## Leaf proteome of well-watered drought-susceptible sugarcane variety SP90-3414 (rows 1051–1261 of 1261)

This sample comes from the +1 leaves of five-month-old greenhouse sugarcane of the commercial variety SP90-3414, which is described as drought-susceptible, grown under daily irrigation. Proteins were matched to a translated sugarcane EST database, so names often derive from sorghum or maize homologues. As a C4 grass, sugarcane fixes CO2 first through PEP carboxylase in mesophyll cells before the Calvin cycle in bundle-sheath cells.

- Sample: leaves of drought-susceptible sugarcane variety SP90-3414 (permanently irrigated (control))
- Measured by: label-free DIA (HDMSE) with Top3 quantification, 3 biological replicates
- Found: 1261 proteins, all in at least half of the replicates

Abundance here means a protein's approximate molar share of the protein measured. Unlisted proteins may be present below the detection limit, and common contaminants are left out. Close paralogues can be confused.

- 2-dehydro-3-deoxyphosphooctonate aldolase (SCCCCL3001G11.b) [140 ppm]
- heterogeneous nuclear ribonucleoprotein a3 homolog 2-like isoform 1 (SCRFLR2034H11) [140 ppm]
- 3-n-debenzoyl-2-deoxytaxol n-benzoyltransferase (SCJFRZ1005C03) [140 ppm]
- 3-oxoacyl-synthase i (SCUTLR2008B04) [140 ppm, detected in 2 of 3]
- adp-glucose pyrophosphorylase small subunit (SCCCLR1072G05) [140 ppm]
- hypothetical protein SORBIDRAFT_02g035390 (SCQGRZ3014C11) [140 ppm, detected in 2 of 3]
- SCQSLR1018C05 [140 ppm]
- peptidyl-prolyl cis-trans cyclophilin-type family protein (SCEZFL5085C02) [140 ppm, detected in 2 of 3]
- monodehydroascorbate reductase (SCQSRT2036A12) [130 ppm]
- short-chain dehydrogenase reductase (SCRLFL4026D10) [130 ppm]
- histone h1 (SCRUFL1020A01) [130 ppm, detected in 2 of 3]
- glycine-rich rna-binding protein 7 (SCAGLR2011C01) [130 ppm, detected in 2 of 3]
- transposon protein (SCQSLR1040A11) [130 ppm]
- atp-dependent transporter expressed (SCVPLR1049B02) [130 ppm, detected in 2 of 3]
- s-glutathione dehydrogenase class iii alcohol dehydrogenase (SCCCCL4012E07) [130 ppm, detected in 2 of 3]
- formate--tetrahydrofolate ligase-like (SCRFFL1025G01) [130 ppm, detected in 2 of 3]
- hypothetical protein SORBIDRAFT_01g022260 (SCRURT2009D04) [130 ppm, detected in 2 of 3]
- hydroquinone glucosyltransferase (SCCCLR2C03C10) [130 ppm, detected in 2 of 3]
- adenosine 5 -phosphosulfate reductase-like1 (SCQSRT1034F02) [130 ppm, detected in 2 of 3]
- pre-mrna-splicing factor 19 (SCCCLR1080G12) [130 ppm, detected in 2 of 3]
- cystathionine gamma-synthase (SCCCLR1C03F01) [130 ppm]
- eukaryotic initiation factor 4a (SCCCLR1C07G11) [130 ppm]
- gamma-interferon-inducible lysosomal thiol reductase precursor (SCBFRZ2018D11) [130 ppm]
- atp synthase delta chain (SCCCLR1072A03) [130 ppm, detected in 2 of 3]
- probable glutathione s-transferase gstf1-like isoform 1 (SCCCST2002C01) [130 ppm, detected in 2 of 3]
- hypothetical protein SORBIDRAFT_02g029800 (SCJFRZ2014H04) [130 ppm, detected in 2 of 3]
- 27k vesicle-associated membrane protein-associated (SCEQRT1031A11) [130 ppm]
- heat-shock protein (SCSFAD1108A11) [130 ppm, detected in 2 of 3]
- 26s proteasome non-atpase regulatory subunit 14 (SCCCLR1048F08) [120 ppm, detected in 2 of 3]
- glucose-6-phosphate dehydrogenase (SCVPRT2079H06) [120 ppm, detected in 2 of 3]
- beta-d-xylosidase 4-like (SCQSAM1030G04) [120 ppm, detected in 2 of 3]
- 26s protease regulatory subunit 4 (SCQGHR1013C08) [120 ppm, detected in 2 of 3]
- gtp-binding protein sar1a (SCBGLR1003B07) [120 ppm]
- transaldolase 2 (SCRLLR1038A10) [120 ppm]
- 2-isopropylmalate synthase b (SCMCRT2087D10) [120 ppm]
- malate dehydrogenase (SCCCLR1072A12) [120 ppm]
- beta-cyanoalanine synthase (SCCCLR1065D04) [120 ppm]
- hypothetical protein SORBIDRAFT_09g021250 (SCMCCL6053H01) [120 ppm, detected in 2 of 3]
- atp-citrate synthase (SCVPLR2012F11) [120 ppm, detected in 2 of 3]
- vacuolar atp synthase subunit c (SCCCRZ2C04G04) [120 ppm]
- selenoprotein o (SCCCLR1C04B11) [120 ppm]
- 40s ribosomal protein s13 (SCUTLR1058E09) [120 ppm, detected in 2 of 3]
- hydroxypyruvate reductase (SCEQRT1033D02) [120 ppm, detected in 2 of 3]
- fructose-6-phosphate 2-kinase fructose- -bisphosphatase (SCBFRZ2046G04) [120 ppm]
- ribokinase-like isoform 1 (SCSGFL4C07C07) [120 ppm, detected in 2 of 3]
- tetratricopeptide repeat -containing protein (SCVPAM1058F02) [120 ppm, detected in 2 of 3]
- ankyrin repeat domain-containing protein 2 (SCCCRZ1001E11) [120 ppm, detected in 2 of 3]
- proliferating cell nuclear antigen (SCCCCL3140F04) [120 ppm, detected in 2 of 3]
- hypothetical protein SORBIDRAFT_03g042600 (SCSGSB1006C01) [120 ppm, detected in 2 of 3]
- 40s ribosomal protein s24 (SCAGLR2018G06) [110 ppm, detected in 2 of 3]
- SCAGLB1071F12 [110 ppm, detected in 2 of 3]
- strictosidine synthase precursor (SCJFLR1073E04) [110 ppm, detected in 2 of 3]
- adenine nucleotide translocator (SCEZSB1090E08) [110 ppm, detected in 2 of 3]
- peroxisomal biogenesis factor 19 (SCBGST3108C07) [110 ppm, detected in 2 of 3]
- pathogenesis-related protein 1 (SCCCRT1001D02) [110 ppm, detected in 2 of 3]
- hypothetical protein SORBIDRAFT_09g022800 (SCJLLR1102G11) [110 ppm, detected in 2 of 3]
- lactoylglutathione lyase (SCQGRT1042E05) [110 ppm, detected in 2 of 3]
- ankyrin repeat domain-containing protein 2 (SCSFLR2009H11) [110 ppm]
- protein phosphatase 2a structural subunit (SCEZLR1052F07) [110 ppm]
- thioredoxin family trp26-like protein (SCRFLR1055F07) [110 ppm]
- rna binding protein (SCUTLR2030E07) [100 ppm, detected in 2 of 3]
- cytosolic phosphoglycerate kinase 1 (SCCCLR1079B06) [100 ppm]
- karyopherin-beta 3 variant (SCMCAM1101A10) [100 ppm, detected in 2 of 3]
- splicing factor u2af 65 kda subunit (SCJFRZ2014C08) [100 ppm, detected in 2 of 3]
- peroxidase 2 precursor (SCQSST3114C09) [100 ppm, detected in 2 of 3]
- t-complex protein 1 subunit alpha (SCRLLR1038G11) [100 ppm, detected in 2 of 3]
- isocitrate dehydrogenase (SCCCCL7C03F06) [100 ppm, detected in 2 of 3]
- cortical cell-delineating protein precursor (SCUTLR2023A09) [100 ppm, detected in 2 of 3]
- aspr2 protein (SCCCCL3003C02.b) [100 ppm, detected in 2 of 3]
- neoxanthin cleavage enzyme-like protein (SCEPFL3087G08) [100 ppm, detected in 2 of 3]
- calnexin precursor (SCCCLR1070F12) [100 ppm, detected in 2 of 3]
- SCUTFL3070A11.b [100 ppm, detected in 2 of 3]
- tubulin beta-6 chain (SCCCLR1068B06) [98 ppm]
- hypothetical protein SORBIDRAFT_03g044730 (SCEQLB1063H05) [98 ppm, detected in 2 of 3]
- spermidine synthase 1 (SCCCAM1001A05) [98 ppm, detected in 2 of 3]
- atp binding protein (SCAGAM2016C01) [97 ppm, detected in 2 of 3]
- cytosolic factor-like protein (SCCCRZ2002C11) [97 ppm, detected in 2 of 3]
- serine-threonine kinase receptor-associated protein (SCCCCL4003G01) [97 ppm, detected in 2 of 3]
- ubiquitin activating enzyme (SCEZLR1052G11) [97 ppm, detected in 2 of 3]
- quinone oxidoreductase (SCCCCL3005H01.b) [95 ppm, detected in 2 of 3]
- vacuolar protein sorting-associated protein 32 homolog 1-like (SCEPRZ1008C12) [95 ppm, detected in 2 of 3]
- 26s proteasome non-atpase regulatory subunit 9 (SCJLST1020D12) [95 ppm, detected in 2 of 3]
- hypothetical protein SORBIDRAFT_08g008360 (SCCCRZ2003B04) [95 ppm]
- cysteine proteinase inhibitor (SCEQRT1025E03) [94 ppm, detected in 2 of 3]
- plasminogen activator inhibitor 1 rna-binding protein (SCJFLR1074G04) [93 ppm, detected in 2 of 3]
- uncharacterized protein LOC100279441 (SCQGSB1138C05) from Zea mays [93 ppm, detected in 2 of 3]
- prolyl-trna synthetase (SCBFRZ3005F02) [92 ppm]
- eukaryotic translation initiation factor 4b (SCACCL6007B03) [91 ppm, detected in 2 of 3]
- translocase of chloroplast 34 (SCCCCL1001A02) [91 ppm, detected in 2 of 3]
- auxin-induced protein pcnt115 (SCACLR2014G02) [90 ppm]
- hypothetical protein SORBIDRAFT_06g004290 (SCJFRZ2015D05) [89 ppm, detected in 2 of 3]
- aldose reductase (SCEZRZ1016F10) [88 ppm, detected in 2 of 3]
- phenylalanine ammonia-lyase (SCJLRT1013C01) [88 ppm, detected in 2 of 3]
- lipoxygenase 2 (SCSBFL5014H12) [88 ppm, detected in 2 of 3]
- dihydrolipoamide dehydrogenase (SCMCRT2108G06) [88 ppm, detected in 2 of 3]
- chaperonin cpn60- mitochondrial-like (SCJFRT1061H04.b) [87 ppm, detected in 2 of 3]
- 40s ribosomal protein s15 (SCCCLR1079G05) [86 ppm, detected in 2 of 3]
- o-methyltransferase zrp4-like (SCCCLB1C06G11) [86 ppm, detected in 2 of 3]
- atp synthase alpha mitochondrial precursor (SCSFSD1067C06) [86 ppm, detected in 2 of 3]
- c-1-tetrahydrofolate cytoplasmic (SCEQRT2095E12) [85 ppm, detected in 2 of 3]
- 40s ribosomal protein (SCVPRT2080E04) [85 ppm]
- 60s ribosomal protein l38 (SCEPSD2071A10) [85 ppm]
- tubulin alpha-3 chain (SCCCST2004A04) [85 ppm, detected in 2 of 3]
- arabinogalactan protein (SCCCCL3001E12.b) [85 ppm, detected in 2 of 3]
- peptide chain release (SCJFST1047C11) [85 ppm, detected in 2 of 3]
- heat shock 70 kda protein (SCCCLR1080E07) [84 ppm, detected in 2 of 3]
- 60s ribosomal protein l34 (SCCCRZ2004F07) [84 ppm, detected in 2 of 3]
- triosephosphate cytosolic (SCEPRZ1009B12) [83 ppm]
- phenylalanine ammonia-lyase (SCJFLR1017B11) [83 ppm, detected in 2 of 3]
- fructose-6-phosphate-2-kinase fructose- -bisphosphatase (SCVPRZ3029H07) [83 ppm, detected in 2 of 3]
- betaine aldehyde dehydrogenase (SCAGFL3025H03) [82 ppm, detected in 2 of 3]
- e chain localization of the small subunit ribosomal proteins into a a cryo-em map of triticum aestivum translating 80s ribosome (SCCCCL4015D08) [82 ppm, detected in 2 of 3]
- SCEQRT1028A02 [79 ppm]
- achain complex of hsp90 n-terminal and sgt1 cs domain (SCCCLR2C02F10) [79 ppm, detected in 2 of 3]
- charged multivesicular body protein 1b (SCJFRZ2014B10) [79 ppm, detected in 2 of 3]
- tubulin alpha-3 alpha-5 chain-like partial (SCJFRT2053G02) [78 ppm]
- auxin-induced protein pcnt115 (SCCCFL1003H07) [77 ppm, detected in 2 of 3]
- pci domain containing protein (SCVPLR1028E03) [76 ppm, detected in 2 of 3]
- rna-binding protein 25 (SCRFLR1034F12) [76 ppm, detected in 2 of 3]
- chloroplast-localized ptr -binding protein1 (SCUTRZ3072F02) [76 ppm, detected in 2 of 3]
- acidic ribosomal protein p2a-2 (SCCCST3006A03) [76 ppm, detected in 2 of 3]
- pyruvate kinase isozyme chloroplastic-like (SCVPCL6040C10) [75 ppm]
- 40s ribosomal protein s7 (SCCCCL4010B12) [74 ppm]
- t-complex protein 1 subunit alpha (SCBGLR1120D07) [74 ppm, detected in 2 of 3]
- 1-aminocyclopropane-1-carboxylate oxidase (SCACLR1128H03) [74 ppm, detected in 2 of 3]
- cop9 signalosome complex subunit 7 (SCCCRZ1C01A06) [74 ppm, detected in 2 of 3]
- methyl-binding domain protein mbd111 (SCCCLB1001H09) [73 ppm, detected in 2 of 3]
- aspr2 protein (SCSGHR1066E06) [73 ppm, detected in 2 of 3]
- tgf-beta receptor-interacting protein 1 (SCSFAM1075C08) [72 ppm, detected in 2 of 3]
- SCJLFL3019C04 [72 ppm, detected in 2 of 3]
- hypothetical protein SORBIDRAFT_06g029020 (SCJLRT1016F11) [71 ppm, detected in 2 of 3]
- hypothetical protein SORBIDRAFT_06g033090 (SCBFRZ2045A05) [71 ppm, detected in 2 of 3]
- loc100284565 precursor (SCEQRT1033D01) [71 ppm, detected in 2 of 3]
- unknown (SCRLLR1016C10) from Zea mays [71 ppm, detected in 2 of 3]
- polyprenyl diphosphate synthase (SCBFSD2037A07) [71 ppm, detected in 2 of 3]
- beta-cyanoalanine synthase (SCEQRT1027B08) [71 ppm, detected in 2 of 3]
- root border cell-specific protein (SCCCCL3140H09) [70 ppm, detected in 2 of 3]
- dihydrolipoyl dehydrogenase-like (SCCCRZ1004B07) [70 ppm, detected in 2 of 3]
- probable cinnamyl alcohol dehydrogenase 8c-like (SCVPFL3044F05) [68 ppm, detected in 2 of 3]
- mannitol dehydrogenase (SCEPRZ1011G10) [67 ppm, detected in 2 of 3]
- protein phosphatase 2c isoform epsilon (SCCCLR1080G11) [66 ppm, detected in 2 of 3]
- ankyrin protein (SCSFAD1108C05) [65 ppm, detected in 2 of 3]
- acetyltransferase 1-like (SCJFRZ2031F10) [63 ppm, detected in 2 of 3]
- protease 2 (SCBFRZ3006A04) [63 ppm, detected in 2 of 3]
- aldose 1-epimerase (SCAGFL1094D05) [61 ppm, detected in 2 of 3]
- nadp-dependent malic enzyme (SCCCCL2001A05.b) [61 ppm, detected in 2 of 3]
- aldose reductase (SCEQLR1094C07) [61 ppm, detected in 2 of 3]
- malate dehydrogenase (SCAGCL6015C11) [61 ppm]
- glutathione s-transferase gstf2 (SCEPAM1018F06) [61 ppm]
- apx1 - cytosolic ascorbate peroxidase (SCSGSB1008B01) [61 ppm, detected in 2 of 3]
- pyruvate cytosolic isozyme (SCEQRT2028E02) [60 ppm]
- salt-induced map kinase 1 (SCVPCL6042B11) [60 ppm, detected in 2 of 3]
- transcription factor (SCJFLR1073B11) [59 ppm, detected in 2 of 3]
- isochorismatase hydrolase-like (SCRULB1059G06) [59 ppm, detected in 2 of 3]
- 14-3-3-like protein (SCCCCL5072E02) [59 ppm, detected in 2 of 3]
- 2-oxoglutarate e1 subunit (SCEQRT1033B09) [58 ppm, detected in 2 of 3]
- dihydrolipoyl dehydrogenase mitochondrial-like (SCSBRZ3117B05) [58 ppm]
- cinnamyl alcohol dehydrogenase (SCJLST1021G05) [57 ppm, detected in 2 of 3]
- rab gdp dissociation inhibitor alpha-like (SCQSRT2036C01) [56 ppm, detected in 2 of 3]
- ras-related protein rab11d (SCCCRT1001E12) [56 ppm, detected in 2 of 3]
- vhs domain-containing expressed (SCEPRT2047G02) [55 ppm]
- thioredoxin reductase 2 (SCBGLR1120D04) [55 ppm]
- annexin d4-like (SCEZLB1010C01) [55 ppm, detected in 2 of 3]
- cbs domain protein (SCCCCL3003B01.b) [54 ppm, detected in 2 of 3]
- hypothetical protein SORBIDRAFT_09g023130 (SCVPLR2012B03) [54 ppm, detected in 2 of 3]
- eukaryotic translation initiation factor 6 (SCEQRT1028A11) [54 ppm, detected in 2 of 3]
- lil3 protein (SCRLAM1006E01) [53 ppm, detected in 2 of 3]
- SCCCLR1075G03 [53 ppm, detected in 2 of 3]
- fiber protein fb19 (SCRLFL1004H04) [53 ppm, detected in 2 of 3]
- prefoldin subunit 6 (SCMCRT2102D05) [52 ppm, detected in 2 of 3]
- pyruvate cytosolic isozyme (SCCCLR1070D04) [51 ppm, detected in 2 of 3]
- nadph quinone oxidoreductase 2 (SCCCRT1001G05) [51 ppm, detected in 2 of 3]
- serine carboxypeptidase (SCQGLR1086H04) [50 ppm, detected in 2 of 3]
- isopentenyl-diphosphate delta-isomerase i-like (SCCCLR1C06G01) [49 ppm]
- SCJFRZ2013G11 [48 ppm]
- thioredoxin chloroplastic-like (SCAGSD1039F09) [48 ppm, detected in 2 of 3]
- isoflavone reductase irl (SCBGST3106D08) [48 ppm]
- methyl binding domain106 (SCJLRZ1023F05) [47 ppm, detected in 2 of 3]
- heat shock protein 90 (SCJFRT2055B05) [47 ppm, detected in 2 of 3]
- SCRUHR1077H01 [47 ppm]
- SCEQRT2026E04 [43 ppm, detected in 2 of 3]
- ankyrin repeat domain protein expressed (SCUTST3092C10) [43 ppm, detected in 2 of 3]
- vacuolar atp synthase subunit e (SCCCFL8001F09) [42 ppm, detected in 2 of 3]
- protein mago nashi (SCQSAM2100C08) [42 ppm, detected in 2 of 3]
- annexin p33 (SCCCLR2C03F11) [42 ppm]
- gtp-binding protein sar1a (SCEQLR1050G03) [41 ppm, detected in 2 of 3]
- SCCCLR1001E08 [40 ppm, detected in 2 of 3]
- hypothetical protein SORBIDRAFT_02g039700 (SCRLAD1098F02) [39 ppm, detected in 2 of 3]
- hexokinase 5 (SCMCAM2084F02) [39 ppm, detected in 2 of 3]
- chalcone flavanone isomerase1 (SCCCLR1C03G09) [38 ppm, detected in 2 of 3]
- ribosomal protein s7 (SCVPRZ2038F11) [38 ppm]
- proteasome subunit beta type 1 (SCACLR2007D12) [32 ppm, detected in 2 of 3]
- ac077693_26 pyruvate kinase (SCJFRZ1006A12) [31 ppm, detected in 2 of 3]
- phytoene desaturase (SCQGAM2107C11) [31 ppm, detected in 2 of 3]
- ras-related protein rab11a (SCCCLR1C08E09) [29 ppm, detected in 2 of 3]
- heat-shock protein (SCCCCL7C04H12) [28 ppm, detected in 2 of 3]
- atp-dependent zinc metalloprotease ftsh mitochondrial-like (SCCCLR1078F01) [26 ppm]
- stress-related protein (SCEPLR1030A02) [23 ppm, detected in 2 of 3]
- probable cinnamyl alcohol dehydrogenase 8c-like (SCJLLR1107D07) [23 ppm, detected in 2 of 3]
- probable cinnamyl alcohol dehydrogenase 8d-like (SCSBAD1054A07) [22 ppm, detected in 2 of 3]
- nadph hc toxin reductase (SCSBLB2037B07) [18 ppm, detected in 2 of 3]
- glutathione s-transferase (SCJLST1021C02) [18 ppm, detected in 2 of 3]
- mitochondrial formate dehydrogenase 1 precursor (SCSGFL4190C01.b) [17 ppm, detected in 2 of 3]
- aphid transmission factor (SCCCLR1069H11) [14 ppm, detected in 2 of 3]
- 3-hydroxyisobutyryl-coenzyme a hydrolase (SCEZHR1048F05) [13 ppm, detected in 2 of 3]
- atp synthase gamma chain (SCVPRZ2043F04) [12 ppm, detected in 2 of 3]
- nadph hc toxin reductase (SCEPSB1131G12) [10 ppm, detected in 2 of 3]
- alcohol dehydrogenase 1 (SCCCST2003C12) [7.4 ppm]
- glyoxalase i (SCCCST1002D07) [6.4 ppm, detected in 2 of 3]
- pdi-like protein (SCJFLR1074A06) [5.4 ppm, detected in 2 of 3]
- peroxidase (SCJLLR1107D08) [4.7 ppm, detected in 2 of 3]